## O-methyltransferase (PA1200) in Pseudomonas aeruginosa

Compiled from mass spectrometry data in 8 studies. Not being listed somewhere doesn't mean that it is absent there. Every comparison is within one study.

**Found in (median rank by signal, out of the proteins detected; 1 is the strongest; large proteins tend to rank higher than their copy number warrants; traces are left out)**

• cultured cells | #1900 of 3800 (5 studies, 1400 to 2000)
• cultured cells (Pseudomonas aeruginosa with Pseudomonas phage phiKZ) | #2000 of 3300 (1 study)
• cultured cells (Pseudomonas aeruginosa with Pseudomonas phage WCHPA-P1) | #2000 of 3400 (1 study)

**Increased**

• 10 µM D3 vs DMSO, in Pseudomonas aeruginosa PAO1 cells: 1.8x (n=4)

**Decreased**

• hydrogen peroxide (2 h) vs untreated 2 h control, in Pseudomonas aeruginosa clinical isolate LESB58 grown in cation-adjusted Mueller-Hinton broth: 2x (n=4)
• oxaborole-resistant mutant 11 vs wild type, in Pseudomonas aeruginosa cultured in LB medium to early stationary phase: 3.3x (n=4)

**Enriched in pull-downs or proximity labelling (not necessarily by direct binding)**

• heme probe IW02 vs DMSO, in probe-labelled, biotin-enriched proteins from Pseudomonas aeruginosa PAO1 cells: quantified only in probe IW02 (n=4)